Title: Metabolic response of bloodstream-form Trypanosoma brucei brucei to the aroyl guanidine compound MIPS15

Bloodstream-form Trypanosoma brucei brucei strain 427 parasites in culture were treated for five hours with 1 µM MIPS15, a compound from a new aroyl guanidine class that kills trypanosomes, and compared with parasites given DMSO vehicle. The aim was to find metabolic changes that would indicate the compound's mode of action, which was unknown. Cell extracts were profiled by hydrophilic-interaction LC-MS, and compound names are putative, resting largely on accurate mass.

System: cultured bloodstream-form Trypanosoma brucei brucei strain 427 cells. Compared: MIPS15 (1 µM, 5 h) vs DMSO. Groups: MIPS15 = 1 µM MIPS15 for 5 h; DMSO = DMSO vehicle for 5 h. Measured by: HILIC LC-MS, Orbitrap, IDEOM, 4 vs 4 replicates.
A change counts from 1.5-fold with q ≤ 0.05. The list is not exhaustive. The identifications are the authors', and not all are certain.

Of 534 compounds tested, 78 were higher and 72 lower in “MIPS15” than in “DMSO”.

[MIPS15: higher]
compound	fold	replicates_agreeing
UMP	9.2×	4/4
Ile-Arg	5.1×	4/4
GMP	4.7×	4/4
Adenosine	3.5×	4/4
FA 18:3	3.1×	4/4
Hydroxyhexanoic acid	3.1×	4/4
Uracil	3×	4/4
IMP	2.7×	4/4
Deoxyribose	2.7×	4/4
3-Propylmalic acid	2.6×	4/4
Ile-Gly-Met	2.6×	4/4
Ala-Leu-Met-Val	2.5×	4/4
Val-Arg	2.5×	4/4
CMP	2.5×	4/4
FA 17:1	2.4×	4/4
dTDP	2.3×	4/4
FA 20:4	2.3×	4/4
FA 22:4	2.2×	4/4
Glycerol 3-phosphate	2.2×	4/4
Ethyl 3-hydroxybutanoate	2.2×	4/4
Glycerol	2.2×	4/4
Margaroylglycine	2.2×	4/4
FA 16:1	2.2×	4/4
Phe-Asp-Asp	2.1×	4/4
p-Aminobenzoyl glutamate	2.1×	4/4
2-Aceto-2-hydroxybutanoic acid	2.1×	4/4
N6-Acetyl-N6-hydroxylysine	2×	4/4
FA 20:2	2×	4/4
Pyruvic acid	2×	4/4
dADP	2×	4/4
Furfural	2×	4/4
PC 22:6	2×	4/4
FA 18:1	2×	4/4
FA 22:5	1.9×	4/4
Guanine	1.9×	4/4
LPC 22:5	1.9×	4/4
Homoarginine	1.9×	4/4
N2-(1-Carboxyethyl)arginine	1.8×	4/4
Acetoacetic acid	1.8×	4/4
PC 18:2	1.8×	4/4
Hydroxymethylphosphonic acid	1.8×	4/4
Carnitine	1.8×	4/4
cis-12,13-Epoxy-9-octadecenoic acid	1.8×	4/4
1-Methylhydantoin	1.8×	4/4
FA 20:1	1.8×	4/4
Octadecanamide	1.8×	4/4
Daminozide	1.8×	4/4
Lauric acid	1.8×	4/4
dGMP	1.8×	4/4
LPC 22:4	1.8×	4/4
Cystathionine	1.8×	4/4
6-Acetamido-2-oxohexanoic acid	1.7×	4/4
NADP+	1.7×	4/4
Docosahexaenoic acid	1.7×	4/4
CDP-choline	1.7×	4/4
PS O-18:0	1.7×	4/4
LPE 20:2	1.7×	4/4
LPC 2:0	1.7×	4/4
Phenyllactic acid	1.7×	4/4
LPA 18:2	1.6×	4/4
N6-Acetyllysine	1.6×	4/4
Glucono-1,5-lactone	1.6×	4/4
S-Adenosylhomocysteine	1.6×	4/4
N-Acetylornithine	1.6×	4/4
4-Hydroxybenzaldehyde	1.6×	4/4
Maleamic acid	1.6×	4/4
Abietic acid	1.6×	4/4
N-Acetylglucosaminitol	1.6×	4/4
UDP	1.6×	4/4
Palmitic acid	1.6×	4/4
ADP	1.6×	4/4
Xylonolactone	1.6×	4/4
Sedoheptulose	1.5×	4/4
PI 18:2	1.5×	4/4
Imidazole-5-pyruvic acid	1.5×	4/4
Succinic semialdehyde	1.5×	4/4
Ovothiol A	1.5×	4/4

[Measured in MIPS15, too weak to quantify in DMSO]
compound	replicates_detected
Ile-Thr	4/4

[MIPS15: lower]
metabolite	fold	replicates_agreeing
Stearoyl-CoA	6×	2/2
Hypoxanthine	5.2×	4/4
Orotic acid	4.4×	4/4
2-Oxobutanoic acid	3.4×	4/4
2-Hydroxy-2,4-pentadienoic acid	3.4×	4/4
N-Undecanoylglycine	3.3×	4/4
2,3-Dimethylmaleic acid	3.2×	4/4
Cysteine-mercaptoethanol disulfide	3.2×	4/4
Dihydrobiopterin	3.2×	4/4
Tridecanoylglycine	3.1×	4/4
Glucose	3×	4/4
Glucono-1,5-lactone 6-phosphate	2.9×	4/4
Sphinganine	2.9×	4/4
3-Hydroxy-N-acetylarginine	2.8×	4/4
Glucose 6-phosphate	2.8×	4/4
N-Succinylglutamic acid	2.7×	4/4
Ribose	2.7×	4/4
Uric acid	2.7×	4/4
O-Acetylcarnitine	2.7×	4/4
3,6,8-Trimethylallantoin	2.7×	4/4
CAR 3:0	2.7×	4/4
6-Phosphogluconic acid	2.7×	4/4
2-Amino-6-oxoheptanedioic acid	2.6×	4/4
CTP	2.6×	4/4
CoA	2.5×	4/4
D-Lysine	2.4×	4/4
Cystine	2.3×	4/4
N5-Acetyl-N5-hydroxyornithine	2.3×	4/4
Picolinamide	2.3×	4/4
Hexadecasphinganine	2.2×	4/4
N-Acetylglutamate semialdehyde	2.2×	4/4
6-Deoxy-5-ketofructose 1-phosphate	2.2×	4/4
Palmitoyl-CoA	2.2×	4/4
N-Decanoylglycine	2.2×	4/4
Tetraethylammonium	2.1×	4/4
Acetyl phosphate	2.1×	4/4
Creatinine	2.1×	4/4
dCTP	2×	4/4
N-Acetylanthranilic acid	2×	4/4
2-Acetolactic acid	2×	4/4
Fructose 6-phosphate	2×	4/4
N-Acetylhistidine	2×	4/4
NADPH	1.9×	4/4
Glutarimide	1.9×	4/4
4-Aminobutanal	1.9×	4/4
Adlumine	1.9×	4/4
Glutamic acid	1.9×	4/4
Lactic acid	1.9×	4/4
cis-Aconitic acid	1.8×	4/4
Xylonic acid	1.8×	4/4
3-Deoxygalactose	1.8×	4/4
Allantoin	1.8×	4/4
Dihydroxyacetone phosphate	1.7×	4/4
UTP	1.7×	4/4
ATP	1.7×	4/4
2-Oxoglutaric acid	1.7×	4/4
Arabitol	1.6×	4/4
Methiin	1.6×	4/4
Mannitol	1.6×	4/4
Ajmaline	1.6×	4/4
Aspartic acid	1.6×	4/4
N-Ethylsuccinimide	1.6×	4/4
Citric acid	1.6×	4/4
Fructose	1.6×	4/4
3-Phosphoglyceric acid	1.6×	4/4
dGDP	1.6×	4/4
PC 32:0	1.5×	4/4
GTP	1.5×	4/4
Carnosine	1.5×	4/4
Asp-Cys-Cys-Ser	1.5×	4/4
Hypotaurine	1.5×	4/4
Methionine	1.5×	4/4

Nucleoside monophosphates (AMP, UMP, GMP, IMP, CMP) accumulate together with adenosine and uracil. Glucose, glucose 6-phosphate, fructose 6-phosphate and 6-phosphogluconate fall, which points to disturbed nucleotide and sugar phosphate metabolism. Several free fatty acids, glycerol and glycerol 3-phosphate rise, which may reflect lipid breakdown in stressed or dying cells. MIPS9880, MIPS12828 and MIPS14554 produce a similar but weaker pattern, while MIPS112, MIPS116, MIPS8664 and MIPS9560 show little of it.